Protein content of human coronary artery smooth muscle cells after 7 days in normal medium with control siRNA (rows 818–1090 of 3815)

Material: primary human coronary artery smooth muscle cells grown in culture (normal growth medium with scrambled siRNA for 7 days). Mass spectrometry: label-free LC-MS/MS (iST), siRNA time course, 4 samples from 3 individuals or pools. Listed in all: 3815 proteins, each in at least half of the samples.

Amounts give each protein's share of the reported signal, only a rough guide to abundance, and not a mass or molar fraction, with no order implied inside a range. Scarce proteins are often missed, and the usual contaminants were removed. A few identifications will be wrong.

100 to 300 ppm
• Testicular tissue protein Li 214 (A0A140VJY7)
• Proteasome subunit beta (A0A140VK46)
• Malic enzyme (A8K168)
• cDNA FLJ76789, highly similar to Homo sapiens methionine-tRNA synthetase (MARS), mRNA (A8K492)
• cDNA FLJ75365, highly similar to Homo sapiens SUGT1B (SUGT1) mRNA (A8K5T7)
• 3-ketoacyl-CoA thiolase, peroxisomal (ACAA1)
• Adducin 3 (Gamma), isoform CRA_a (ADD3)
• Adenylosuccinate synthetase isozyme 2 (ADSS)
• GTP:AMP phosphotransferase AK3, mitochondrial (AK3)
• Aldehyde dehydrogenase X, mitochondrial (ALDH1B1)
• 4-trimethylaminobutyraldehyde dehydrogenase (ALDH9A1)
• Rho guanine nucleotide exchange factor 2 (ARHGEF2)
• ATP synthase F(1) complex subunit delta, mitochondrial (ATP5F1D)
• ATP synthase peripheral stalk subunit OSCP, mitochondrial (ATP5PO)
• ATPase, H+ transporting, lysosomal 31kDa, V1 subunit E isoform 1 (ATP6V1E1)
• Actin-related protein 2/3 complex subunit 3 (B2R4D5)
• cDNA FLJ16777 fis, clone BRHIP2029567, highly similar to Cell division cycle 5-like protein (B3KY60)
• cDNA FLJ55764, highly similar to Apolipoprotein-L2 (B4E1T5)
• Complement component 1 Q subcomponent-binding protein, mitochondrial (C1QBP)
• Tetraspanin (CD9)
• MICOS complex subunit (CHCHD3)
• Carboxypeptidase D (CPD)
• Plasma membrane ascorbate-dependent reductase CYBRD1 (CYBRD1)
• Putative hydrolase DDAH2 (DDAH2)
• DNA damage-binding protein 1 (DDB1)
• D-dopachrome decarboxylase (DDT)
• DnaJ homolog subfamily B member 11 (DNAJB11)
• Dynamin-2 (DNM2)
• Cytoplasmic dynein 1 light intermediate chain 2 (DYNC1LI2)
• Elongin-B (ELOB)
• Erlin-2 (ERLIN2)
• Protein FAM3C (FAM3C)
• Phenylalanine--tRNA ligase alpha subunit (FARSA)
• Peptidyl-prolyl cis-trans isomerase FKBP11 (FKBP11)
• Glutaredoxin-3 (GLRX3)
• GMP synthase [glutamine-hydrolyzing] (GMPS)
• Histone H2B type 1-J (H2BC11)
• Epididymis secretory protein Li 303 (HEL-S-303)
• Heterogeneous nuclear ribonucleoprotein D-like (HNRNPDL)
• Very-long-chain 3-oxoacyl-CoA reductase (HSD17B12)
• Integrin, alpha 5 (Fibronectin receptor, alpha polypeptide), isoform CRA_b (ITGA5)
• Junctional adhesion molecule C (JAM3)
• Far upstream element-binding protein 2 (KHSRP)
• Keratin, type II cytoskeletal 7 (KRT7)
• Laminin, beta 2 (Laminin S), isoform CRA_a (LAMB2)
• Lon protease homolog, mitochondrial (LONP1)
• Melanoma-associated antigen D2 (MAGED2)
• Mesencephalic astrocyte-derived neurotrophic factor (MANF)
• Dual specificity mitogen-activated protein kinase kinase 1 (MAP2K1)
• Nicastrin (NCSTN)
• Mitochondrial NADH-ubiquinone oxidoreductase 75 kDa subunit (NDUFS1)
• NAD(P)H dehydrogenase [quinone] 1 (NQO1)
• Obg-like ATPase 1 (OLA1)
• Serine/threonine-protein kinase OSR1 (OXSR1)
• Prolyl 3-hydroxylase 3 (P3H3)
• Phosphoenolpyruvate carboxykinase 2 isoform 1 (PCK2)
• PDZ and LIM domain protein 2 (PDLIM2)
• Presequence protease, mitochondrial (PITRM1)
• Pyruvate kinase (PKM2)
• Proteasome subunit beta type-3 (PSMB3)
• Proteasome subunit beta (PSMB6)
• Glycogen phosphorylase, liver form (PYGL)
• CGI-150 protein (Q9Y3E8)
• RAB6A, member RAS oncogene family, isoform CRA_b (RAB6A)
• Rap1 GTPase-GDP dissociation stimulator 1 (RAP1GDS1)
• RNA-binding protein 8A (RBM8A)
• Receptor expression-enhancing protein 5 (REEP5)
• RNA-binding protein RO60 (RO60)
• Large ribosomal subunit protein eL14 (RPL14)
• 40S ribosomal protein S26 (RPS26)
• Retinoid-inducible serine carboxypeptidase (SCPEP1)
• Stromal cell derived factor 4, isoform CRA_c (SDF4)
• Sec61 gamma subunit, isoform CRA_a (SEC61G)
• Endophilin-A2 (SH3GL1)
• Signal recognition particle subunit SRP54 (SRP54)
• Stomatin, isoform CRA_a (STOM)
• Syntaxin-binding protein 1 (STXBP1)
• Torsin-1A-interacting protein 1 (TOR1AIP1)
• Tubulin alpha-4A chain (TUBA4A)
• UDP-N-acetylhexosamine pyrophosphorylase (UAP1)
• Ubiquitin-conjugating enzyme E2 K (UBE2K)
• Ependymin related protein 1 (Zebrafish), isoform CRA_b (UCC1)
• Exportin-1 (XPO1)
• SNARE protein Ykt6 (YKT6)

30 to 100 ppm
• Ubiquitin carboxyl-terminal hydrolase (A0A140VJZ4)
• Protein phosphatase methylesterase 1 (A0A140VK39)
• Gamma-glutamyl hydrolase (A8K335)
• cDNA FLJ78677, highly similar to Homo sapiens splicing factor 3b, subunit 3, 130kDa (SF3B3), mRNA (A8K6V3)
• cDNA FLJ76467, highly similar to Homo sapiens acyl-CoA synthetase long-chain family member 1 (ACSL1), mRNA (A8K9T3)
• Mth938 domain-containing protein (AAMDC)
• ATP-binding cassette sub-family E member 1 (ABCE1)
• Target of Nesh-SH3 (ABI3BP)
• Beta-actin-like protein 2 (ACTBL2)
• Protein AHNAK2 (AHNAK2)
• Activator of 90 kDa heat shock protein ATPase homolog 1 (AHSA1)
• Aminoacyl tRNA synthase complex-interacting multifunctional protein 1 (AIMP1)
• Adenylate kinase 2, mitochondrial (AK2)
• Aflatoxin B1 aldehyde reductase member 2 (AKR7A2)
• Alpha-aminoadipic semialdehyde dehydrogenase (ALDH7A1)
• Ankyrin-3 (ANK3)
• AP-1 complex subunit beta-1 (AP1B1)
• AP3D1 protein (AP3D1)
• ADP-ribosylation factor-like protein 3 (ARL3)
• Arylsulfatase A, isoform CRA_a (ARSA)
• Aminopeptidase (ARTS-1)
• Copper transport protein ATOX1 (ATOX1)
• V-type proton ATPase subunit (ATP6V0D1)
• V-type proton ATPase subunit C 1 (ATP6V1C1)
• Ataxin-2-like protein (ATXN2L)
• cDNA, FLJ93365, highly similar to Homo sapiens KH domain containing, RNA binding, signal transduction associated 1 (KHDRBS1), mRNA (B2R7B5)
• cDNA FLJ11308 fis, clone PLACE1010074, highly similar to Sorting nexin-2 (B3KML1)
• cDNA FLJ54492, highly similar to Eukaryotic translation initiation factor 4B (B4DRM3)
• Importin subunit alpha (B4DWX3)
• cDNA FLJ59571, highly similar to Eukaryotic translation initiation factor 4gamma 2 (B4DZF2)
• Barrier to autointegration factor 1, isoform CRA_a (BANF1)
• ADP-ribosyl cyclase/cyclic ADP-ribose hydrolase 2 (BST1)
• Chromosome 1 open reading frame 24, isoform CRA_a (C1orf24)
• Caprin-1 (CAPRIN1)
• Chromobox homolog 3 (HP1 gamma homolog, Drosophila) (CBX3)
• Endosialin (CD248)
• Cyclin-dependent kinase 9 (CDK9)
• Protein CDV3 homolog (CDV3)
• Cell migration-inducing and hyaluronan-binding protein (CEMIP)
• Cofilin 2 (Muscle), isoform CRA_a (CFL2)
• Charged multivesicular body protein 4b (CHMP4B)
• Collagen alpha-2(V) chain (COL5A2)
• Cytochrome c oxidase subunit 5B, mitochondrial (COX5B)
• Cytochrome c oxidase subunit 6B1 (COX6B1)
• Copine-1 (CPNE1)
• Cullin-4B (CUL4B)
• Protein CutA (CUTA)
• Cytochrome c (CYCS)
• N(G),N(G)-dimethylarginine dimethylaminohydrolase 1 (DDAH1)
• 7-dehydrocholesterol reductase isoform 1 (DHCR7)
• ATP-dependent RNA helicase DHX15 (DHX15)
• DnaJ homolog subfamily A member 1 (DNAJA1)
• Mitochondrial dynamin-like 120 kDa protein (E5KLM1)
• Enoyl-CoA hydratase, mitochondrial (ECHS1)
• Proteasome adapter and scaffold protein ECM29 (ECPAS)
• Eukaryotic translation initiation factor 1A, X-chromosomal (EIF1AX)
• Eukaryotic translation initiation factor 2 subunit 3 (EIF2S3)
• Eukaryotic translation initiation factor 3 subunit D (EIF3D)
• Eukaryotic translation initiation factor 3 subunit G (EIF3G)
• Eukaryotic translation initiation factor 3 subunit H (EIF3H)
• Eukaryotic translation initiation factor 3 subunit J (EIF3S1)
• Eukaryotic translation initiation factor 4E (EIF4E)
• Eukaryotic translation initiation factor 6 (EIF6)
• Emerin (EMD)
• EMILIN-2 (EMILIN2)
• Epoxide hydrolase (EPHX1)
• Epidermal growth factor receptor substrate 15-like 1 (EPS15L1)
• Epidermal growth factor receptor kinase substrate 8 (EPS8)
• Eukaryotic peptide chain release factor subunit 1 (ETF1)
• Electron-transfer-flavoprotein alpha polypeptide isoform 1 (ETFA)
• Fatty acid-binding protein, heart (FABP3)
• Constitutive coactivator of PPAR-gamma-like protein 1 (FAM120A)
• Protein flightless-1 homolog (FLII)
• Flotillin-2 (FLOT2)
• Far upstream element-binding protein 1 (FUBP1)
• Guanine nucleotide-binding protein G(s) subunit alpha isoforms XLas (GNAS)
• Guanine nucleotide binding protein (G protein), beta polypeptide 1, isoform CRA_a (GNB1)
• Glutathione peroxidase 1 (GPX1)
• Glutathione S-transferase pi (GSTP1)
• HCG1821276, isoform CRA_a (hCG_1821276)
• HEBP2 protein (HEBP2)
• Abhydrolase domain containing 14B, isoform CRA_a (HEL-S-299)
• Glutathione synthetase (HEL-S-64p)
• Epididymis luminal protein 60 (HEL60)
• Hepatocyte growth factor-regulated tyrosine kinase substrate (HGS)
• High-mobility group box 1, isoform CRA_a (HMGB1)
• Heterochromatin protein 1-binding protein 3 (HP1BP3)
• Hydroxysteroid (17-beta) dehydrogenase 4, isoform CRA_b (HSD17B4)
• 10 kDa heat shock protein, mitochondrial (HSPE1)
• HECT, UBA and WWE domain containing 1, isoform CRA_b (HUWE1)
• Putative hydroxypyruvate isomerase (HYI)
• Gamma-interferon-inducible protein 16 (IFI16)
• Insulin-like growth factor 2 mRNA-binding protein 3 (IGF2BP3)
• Integrin alpha-7 (ITGA7)
• JTV1 gene, isoform CRA_a (JTV1)
• KDEL (Lys-Asp-Glu-Leu) containing 2, isoform CRA_a (KDELC2)
• Importin subunit alpha-4 (KPNA3)
• Importin subunit alpha-3 (KPNA4)
• Laminin subunit alpha-4 (LAMA4)
• Ragulator complex protein LAMTOR1 (LAMTOR1)
• Mitochondrial proton/calcium exchanger protein (LETM1)
• Lysyl oxidase homolog 2 (LOXL2)
• Microtubule-associated protein 1 light chain 3 beta 2 (MAP1LC3B2)
• Mitogen-activated protein kinase 3 (MAPK3)
• Multiple coagulation factor deficiency protein 2 (MCFD2)
• Malignant T-cell-amplified sequence 1 (MCTS1)
• LRP chaperone MESD (MESD)
• Methionine aminopeptidase 2 (METAP2)
• Matrix metalloproteinase 14 (Membrane-inserted) (MMP14)
• MMS19 nucleotide excision repair protein homolog (MMS19)
• Glycylpeptide N-tetradecanoyltransferase 1 (NMT1)
• NAD(P) transhydrogenase, mitochondrial (NNT)
• Nucleolar protein 56 (NOP56)
• Neuroplastin (NPTN)
• Nuclear receptor-binding protein (NRBP1)
• Neuropilin-1 (NRP1)
• Nuclear ubiquitous casein and cyclin-dependent kinase substrate 1 (NUCKS1)
• Ornithine aminotransferase, mitochondrial (OAT)
• Protein kinase C and casein kinase substrate in neurons protein 2 (PACSIN2)
• Phosphoribosylaminoimidazole carboxylase, phosphoribosylaminoimidazole succinocarboxamide synthetase, isoform CRA_c (PAICS)
• PRKC apoptosis WT1 regulator protein (PAWR)
• Phenazine biosynthesis-like domain-containing protein (PBLD)
• Poly(rC)-binding protein 2 (PCBP2)
• Pyruvate dehydrogenase E1 component subunit beta, mitochondrial (PDHB)
• Pyridoxal kinase (PDXK)
• PEPD protein (PEPD)
• Profilin (PFN2)
• 6-phosphogluconolactonase (PGLS)
• Phosphopentomutase (PGM2)
• Putative phospholipase B-like 2 (PLBD2)
• Serine/threonine-protein phosphatase (PPP3CA)
• PRA1 family protein (PRAF2)
• Protein kinase, cAMP-dependent, catalytic, alpha, isoform CRA_c (PRKACA)
• Pre-mRNA-processing-splicing factor 8 (PRPF8)
• Ribose-phosphate pyrophosphokinase 1 (PRPS1)
• 26S proteasome non-ATPase regulatory subunit 6 (PSMD6)
• 26S proteasome non-ATPase regulatory subunit 7 (PSMD7)
• Inactive tyrosine-protein kinase 7 (PTK7)
• Poly(U)-binding-splicing factor PUF60 (PUF60)
• Peroxidasin homolog (PXDN)
• Fus-like protein (Q13344)
• Trifunctional purine biosynthetic protein adenosine-3 (Q59HH3)
• Ras-related protein Rab-14 (RAB14)
• Ras-related protein Ral-A (RALA)
• RNA binding motif (RNP1, RRM) protein 3, isoform CRA_c (RBM3)
• Rho-associated protein kinase (ROCK2)
• Ribosomal protein L30, isoform CRA_b (RPL30)
• Large ribosomal subunit protein uL29 (RPL35)
• Ribosomal protein S23, isoform CRA_a (RPS23)
• Small ribosomal subunit protein eS27 (RPS27)
• Ribosome maturation protein SBDS (SBDS)
• Sec1 family domain-containing protein 1 (SCFD1)
• Signal peptidase complex catalytic subunit SEC11 (SEC11L1)
• Protein transport protein Sec61 subunit beta (SEC61B)
• Sideroflexin-1 (SFXN1)
• S-phase kinase-associated protein 1 (SKP1)
• Mitochondrial adenyl nucleotide antiporter SLC25A24 (SLC25A24)
• Spermine synthase (SMS)
• Small nuclear ribonucleoprotein Sm D2 (SNRPD2)
• Beta-1-syntrophin (SNTB1)
• Signal recognition particle subunit SRP68 (SRP68)
• Signal recognition particle receptor subunit alpha (SRPRA)
• Serine/arginine repetitive matrix 1 isoform 2 (SRRM1)
• Single-stranded DNA binding protein 1 (SSBP1)
• Syntaxin-7 (STX7)
• Succinate--CoA ligase [GDP-forming] subunit beta, mitochondrial (SUCLG2)
• Small ubiquitin-related modifier 2 (SUMO2)
• Synemin (SYNM)
• Tubulin-folding cofactor B (TBCB)
• Tubulointerstitial nephritis antigen-like (TINAGL1)
• Transmembrane emp24 domain-containing protein 5 (TMED5)
• Transmembrane emp24 domain-containing protein 7 (TMED7)
• Thioredoxin-related transmembrane protein 1 (TMX1)
• Protein disulfide-isomerase TMX3 (TMX3)
• Tripeptidyl peptidase I, isoform CRA_a (TPP1)
• Transformation-related protein 14 (TRG14)
• E3 ubiquitin/ISG15 ligase TRIM25 (TRIM25)
• Twinfilin-1 (TWF1)
• Twinfilin-2 (TWF2)
• Thioredoxin domain-containing protein 12 (TXNDC12)
• Ubiquitin-associated protein 2-like (UBAP2L)
• Ubiquitin-activating enzyme E1-like 2, isoform CRA_a (UBE1L2)
• E3 ubiquitin-protein ligase UBR4 (UBR4)
• UBX domain-containing protein 1 (UBXN1)
• VAMP (Vesicle-associated membrane protein)-associated protein B and C (VAPB)
• Vacuolar protein sorting-associated protein 26A (VPS26A)
• Vacuolar protein sorting-associated protein 28 homolog (VPS28)
• Vacuolar protein-sorting-associated protein 36 (VPS36)
• Transcriptional coactivator YAP1 (YAP1)